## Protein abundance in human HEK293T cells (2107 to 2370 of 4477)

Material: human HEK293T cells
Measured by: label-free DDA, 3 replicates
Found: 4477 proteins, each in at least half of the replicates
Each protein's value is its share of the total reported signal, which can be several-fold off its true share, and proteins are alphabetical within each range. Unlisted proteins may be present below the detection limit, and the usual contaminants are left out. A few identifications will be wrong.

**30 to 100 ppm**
Short/branched chain specific acyl-CoA dehydrogenase, mitochondrial (ACADSB)
ADP-ribosylhydrolase ARH3 (ADPRS)
Anaphase-promoting complex subunit 7 (ANAPC7)
AP-3 complex subunit sigma-1 (AP3S1)
RNA helicase aquarius (AQR)
Armadillo repeat-containing protein 6 (ARMC6)
Bcl-2 homologous antagonist/killer (BAK1)
Ester hydrolase C11orf54 (C11orf54)
Caspase-3 (CASP3)
Coiled-coil domain-containing protein 86 (CCDC86)
Cyclin-H (CCNH)
Cell division cycle protein 23 homolog (CDC23)
Cell division cycle protein 27 homolog (CDC27)
Centromere protein H (CENPH)
Coiled-coil-helix-coiled-coil-helix domain-containing protein 2 (CHCHD2)
Chromodomain-helicase-DNA-binding protein 1 (CHD1)
Charged multivesicular body protein 2b (CHMP2B)
Protein CIP2A (CIP2A)
Clathrin light chain B (CLTB)
Calponin-2 (CNN2)
COMM domain-containing protein 8 (COMMD8)
Coronin-1B (CORO1B)
Cleavage and polyadenylation specificity factor subunit 2 (CPSF2)
Carnitine O-palmitoyltransferase 2, mitochondrial (CPT2)
Probable serine carboxypeptidase CPVL (CPVL)
Gamma-crystallin D (CRYGD)
Lysosomal protective protein (CTSA)
Cytoplasmic tRNA 2-thiolation protein 1 (CTU1)
Spliceosome-associated protein CWC15 homolog (CWC15)
Dehydrogenase/reductase SDR family member 4 (DHRS4)
ATP-dependent RNA helicase DHX8 (DHX8)
Desmoglein-2 (DSG2)
Dynein light chain Tctex-type 1 (DYNLT1)
ELMO domain-containing protein 2 (ELMOD2)
Elongator complex protein 6 (ELP6)
ER membrane protein complex subunit 8 (EMC8)
DNA excision repair protein ERCC-6-like (ERCC6L)
ERI1 exoribonuclease 3 (ERI3)
Oxaloacetate tautomerase FAHD1, mitochondrial (FAHD1)
Oxaloacetate tautomerase FAHD2A, mitochondrial (FAHD2A)
Protein FAM3C (FAM3C)
Fatty acyl-CoA reductase 1 (FAR1)
Fermitin family homolog 2 (FERMT2)
Pre-mRNA 3'-end-processing factor FIP1 (FIP1L1)
Peptidyl-prolyl cis-trans isomerase FKBP2 (FKBP2)
Peptidyl-prolyl cis-trans isomerase FKBP5 (FKBP5)
Flotillin-1 (FLOT1)
Protein FRG1 (FRG1)
Ferritin heavy chain (FTH1)
DNA replication complex GINS protein PSF1 (GINS1)
PDZ domain-containing protein GIPC1 (GIPC1)
GDP-mannose 4,6 dehydratase (GMDS)
Mannose-1-phosphate guanylyltransferase catalytic subunit beta (GMPPB)
Guanine nucleotide-binding protein-like 1 (GNL1)
Protein Hikeshi (HIKESHI)
High mobility group protein HMG-I/HMG-Y (HMGA1)
Homeobox protein Hox-A9 (HOXA9)
Intraflagellar transport protein 172 homolog (IFT172)
Intraflagellar transport protein 25 homolog (IFT25)
Intraflagellar transport protein 74 homolog (IFT74)
Inositol-3-phosphate synthase 1 (ISYNA1)
BTB/POZ domain-containing protein KCTD15 (KCTD15)
Kelch-like protein 13 (KLHL13)
Importin subunit alpha-4 (KPNA3)
Kynurenine--oxoglutarate transaminase 3 (KYAT3)
Ragulator complex protein LAMTOR3 (LAMTOR3)
Glutathione S-transferase LANCL1 (LANCL1)
La-related protein 4B (LARP4B)
Protein lin-28 homolog B (LIN28B)
Dual specificity mitogen-activated protein kinase kinase 6 (MAP2K6)
Mediator of RNA polymerase II transcription subunit 4 (MED4)
Helicase MOV-10 (MOV10)
Mannose-P-dolichol utilization defect 1 protein (MPDU1)
Large ribosomal subunit protein uL18m (MRPL18)
Large ribosomal subunit protein bL20m (MRPL20)
Large ribosomal subunit protein mL40 (MRPL40)
Small ribosomal subunit protein uS15m (MRPS15)
Small ribosomal subunit protein bS16m (MRPS16)
Ribosome-recycling factor, mitochondrial (MRRF)
5-formyltetrahydrofolate cyclo-ligase (MTHFS)
N-acetyl-D-glucosamine kinase (NAGK)
Condensin-2 complex subunit G2 (NCAPG2)
NADH dehydrogenase [ubiquinone] iron-sulfur protein 5 (NDUFS5)
Negative elongation factor A (NELFA)
Ribosome quality control complex subunit NEMF (NEMF)
Neudesin (NENF)
Non-structural maintenance of chromosomes element 3 homolog (NSMCE3)
Oxysterol-binding protein-related protein 9 (OSBPL9)
Polyadenylate-binding protein-interacting protein 1 (PAIP1)
Prenylcysteine oxidase 1 (PCYOX1)
1-phosphatidylinositol 4,5-bisphosphate phosphodiesterase gamma-1 (PLCG1)
Procollagen-lysine,2-oxoglutarate 5-dioxygenase 1 (PLOD1)
Multifunctional procollagen lysine hydroxylase and glycosyltransferase LH3 (PLOD3)
DNA-directed RNA polymerase I subunit RPA2 (POLR1B)
POTE ankyrin domain family member J (POTEJ)
Pre-mRNA-splicing factor 38A (PRPF38A)
Pre-mRNA-splicing factor 38B (PRPF38B)
Proteasome activator complex subunit 4 (PSME4)
Tyrosine-protein phosphatase non-receptor type 11 (PTPN11)
E3 SUMO-protein ligase RanBP2 (RANBP2)
RNA-binding protein 12B (RBM12B)
RNA-binding protein 15 (RBM15)
Pre-mRNA-splicing factor RBM22 (RBM22)
E3 ubiquitin-protein ligase RNF114 (RNF114)
E3 ubiquitin-protein ligase BRE1A (RNF20)
Ribosomal protein S6 kinase alpha-3 (RPS6KA3)
Ras-related protein R-Ras2 (RRAS2)
Actin-histidine N-methyltransferase (SETD3)
Splicing factor 3B subunit 5 (SF3B5)
Superkiller complex protein 3 (SKIC3)
Solute carrier family 25 member 32 (SLC25A32)
STE20-like serine/threonine-protein kinase (SLK)
Sphingomyelin phosphodiesterase 4 (SMPD4)
Vacuolar-sorting protein SNF8 (SNF8)
Signal recognition particle 19 kDa protein (SRP19)
Signal transducer and activator of transcription 1-alpha/beta (STAT1)
Striatin (STRN)
Syntaxin-4 (STX4)
Syntaxin-5 (STX5)
Syntaxin-8 (STX8)
Syntaxin-binding protein 3 (STXBP3)
TBC1 domain family member 13 (TBC1D13)
Dimethyladenosine transferase 2, mitochondrial (TFB2M)
Protein THEM6 (THEM6)
Complex I assembly factor TIMMDC1, mitochondrial (TIMMDC1)
Tight junction protein 2 (TJP2)
Transmembrane protein 263 (TMEM263)
Sigma intracellular receptor 2 (TMEM97)
Tumor protein D52 (TPD52)
tRNA (guanine(26)-N(2))-dimethyltransferase (TRMT1)
tRNA (guanine(27)-N(2))-dimethyltransferase (TRMT1L)
Tetratricopeptide repeat protein 1 (TTC1)
Ubiquitin-associated domain-containing protein 2 (UBAC2)
Ubiquitin-protein ligase E3C (UBE3C)
Putative E3 ubiquitin-protein ligase UBR7 (UBR7)
E3 UFM1-protein ligase 1 (UFL1)
Protein unc-119 homolog B (UNC119B)
Ubiquitin carboxyl-terminal hydrolase 15 (USP15)
Vacuolar protein sorting-associated protein 28 homolog (VPS28)
WD repeat-containing protein 54 (WDR54)
Pre-mRNA-splicing factor SYF1 (XAB2)
Zinc finger CCCH-type antiviral protein 1-like (ZC3HAV1L)
Protein ZNRD2 (ZNRD2)
Zinc finger protein ZPR1 (ZPR1)
Zyxin (ZYX)

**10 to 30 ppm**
Alanine--tRNA ligase, mitochondrial (AARS2)
3-ketoacyl-CoA thiolase, peroxisomal (ACAA1)
Golgi resident protein GCP60 (ACBD3)
Peroxisomal acyl-coenzyme A oxidase 1 (ACOX1)
A-kinase anchor protein 1, mitochondrial (AKAP1)
AMP deaminase 2 (AMPD2)
Annexin A4 (ANXA4)
MICOS complex subunit MIC27 (APOOL)
Rho GTPase-activating protein 1 (ARHGAP1)
Armadillo repeat-containing protein 1 (ARMC1)
ATPase family AAA domain-containing protein 3B (ATAD3B)
Ubiquitin-like modifier-activating enzyme ATG7 (ATG7)
V-type proton ATPase 116 kDa subunit a 1 (ATP6V0A1)
Integrator complex assembly factor BRAT1 (BRAT1)
G2/mitotic-specific cyclin-B1 (CCNB1)
Protein cholesin (CHLSN)
Calcineurin B homologous protein 1 (CHP1)
Chromatin accessibility complex protein 1 (CHRAC1)
N-acylneuraminate cytidylyltransferase (CMAS)
COMM domain-containing protein 3 (COMMD3)
Ubiquinone biosynthesis monooxygenase COQ6, mitochondrial (COQ6)
Cytochrome c oxidase subunit 6B1 (COX6B1)
Cytochrome b5 (CYB5A)
2,4-dienoyl-CoA reductase [(3E)-enoyl-CoA-producing], mitochondrial (DECR1)
Sphingolipid delta(4)-desaturase DES1 (DEGS1)
Dynein light chain roadblock-type 1 (DYNLRB1)
Eukaryotic initiation factor 4A-II (EIF4A2)
Alpha-endosulfine (ENSA)
GTPase Era, mitochondrial (ERAL1)
ESF1 homolog (ESF1)
Fanconi anemia group D2 protein (FANCD2)
FAD synthase (FLAD1)
Flotillin-2 (FLOT2)
Protein farnesyltransferase/geranylgeranyltransferase type-1 subunit alpha (FNTA)
40S small subunit processome assembly factor 1 (FSAF1)
Polypeptide N-acetylgalactosaminyltransferase 2 (GALNT2)
Guanine nucleotide-binding protein G(I)/G(S)/G(T) subunit beta-2 (GNB2)
Glycerol-3-phosphate dehydrogenase, mitochondrial (GPD2)
Probable glutathione peroxidase 8 (GPX8)
Hepatocyte growth factor-regulated tyrosine kinase substrate (HGS)
HLA class I histocompatibility antigen, C alpha chain (HLA-C)
Porphobilinogen deaminase (HMBS)
Insulin-like growth factor 2 mRNA-binding protein 2 (IGF2BP2)
Integrin beta-1 (ITGB1)
Jupiter microtubule associated homolog 1 (JPT1)
ER lumen protein-retaining receptor 1 (KDELR1)
Kinesin-like protein KIF2C (KIF2C)
LIM and SH3 domain protein 1 (LASP1)
Lysosomal acid lipase/cholesteryl ester hydrolase (LIPA)
Leucine-rich repeat-containing protein 57 (LRRC57)
U6 snRNA-associated Sm-like protein LSm6 (LSM6)
Lanosterol synthase (LSS)
Malonyl-CoA-acyl carrier protein transacylase, mitochondrial (MCAT)
Proliferation marker protein Ki-67 (MKI67)
Protein MON2 homolog (MON2)
U3 small nucleolar ribonucleoprotein protein MPP10 (MPHOSPH10)
N-alpha-acetyltransferase 40 (NAA40)
Condensin-2 complex subunit D3 (NCAPD3)
Protein NDRG3 (NDRG3)
NADH dehydrogenase [ubiquinone] 1 beta subcomplex subunit 9 (NDUFB9)
Neuroguidin (NGDN)
RNA-binding protein NOB1 (NOB1)
Nucleolar protein 9 (NOP9)
Nuclear receptor-binding protein (NRBP1)
Oxidized purine nucleoside triphosphate hydrolase (NUDT1)
Nucleoporin p58/p45 (NUP58)
Prolyl 3-hydroxylase OGFOD1 (OGFOD1)
Dynamin-like GTPase OPA1, mitochondrial (OPA1)
Protein kinase C and casein kinase substrate in neurons protein 2 (PACSIN2)
Protein PAXX (PAXX)
Astrocytic phosphoprotein PEA-15 (PEA15)
1-phosphatidylinositol 4,5-bisphosphate phosphodiesterase beta-3 (PLCB3)
Pyridoxine-5'-phosphate oxidase (PNPO)
DNA-directed RNA polymerase II subunit RPB1 (POLR2A)
DNA-directed RNA polymerase III subunit RPC6 (POLR3F)
Ribonuclease P protein subunit p29 (POP4)
Serine/threonine-protein phosphatase 4 regulatory subunit 2 (PPP4R2)
PRA1 family protein 2 (PRAF2)
26S proteasome non-ATPase regulatory subunit 9 (PSMD9)
Ras-related protein Rab-35 (RAB35)
Retinoblastoma-binding protein 5 (RBBP5)
Probable RNA-binding protein 19 (RBM19)
RNA-binding protein 5 (RBM5)
Ribulose-phosphate 3-epimerase (RPE)
Ribonuclease P protein subunit p40 (RPP40)
Mitochondrial mRNA pseudouridine synthase RPUSD3 (RPUSD3)
RWD domain-containing protein 1 (RWDD1)
Secretory carrier-associated membrane protein 2 (SCAMP2)
Protein SCO1 homolog, mitochondrial (SCO1)
Retinoid-inducible serine carboxypeptidase (SCPEP1)
Protein scribble homolog (SCRIB)
Stromal cell-derived factor 2-like protein 1 (SDF2L1)
Protein transport protein Sec24B (SEC24B)
Mitochondrial ornithine transporter 1 (SLC25A15)
Equilibrative nucleoside transporter 1 (SLC29A1)
Sodium-coupled neutral amino acid symporter 2 (SLC38A2)
Sorting nexin-27 (SNX27)
RNA polymerase II subunit A C-terminal domain phosphatase SSU72 (SSU72)
Serine/threonine-protein kinase 24 (STK24)
Phosphatidate cytidylyltransferase, mitochondrial (TAMM41)
F-box-like/WD repeat-containing protein TBL1XR1 (TBL1XR1)
Transducin beta-like protein 2 (TBL2)
tRNA (guanine(6)-N(2))-methyltransferase THUMP3 (THUMPD3)
Protein timeless homolog (TIMELESS)
Torsin-1A (TOR1A)
Ubiquinol-cytochrome c reductase complex assembly factor 1 (UQCC1)
Unconventional prefoldin RPB5 interactor 1 (URI1)
U3 small nucleolar RNA-associated protein 6 homolog (UTP6)
Vesicle-associated membrane protein 2 (VAMP2)
Protein virilizer homolog (VIRMA)
Vitamin K epoxide reductase complex subunit 1-like protein 1 (VKORC1L1)
Vacuolar protein sorting-associated protein 51 homolog (VPS51)
WW domain-binding protein 2 (WBP2)
pre-mRNA 3' end processing protein WDR33 (WDR33)
WD repeat domain phosphoinositide-interacting protein 3 (WDR45B)
WD repeat-containing protein 48 (WDR48)
Integrator complex assembly factor WDR73 (WDR73)
YEATS domain-containing protein 4 (YEATS4)
Zinc finger protein 346 (ZNF346)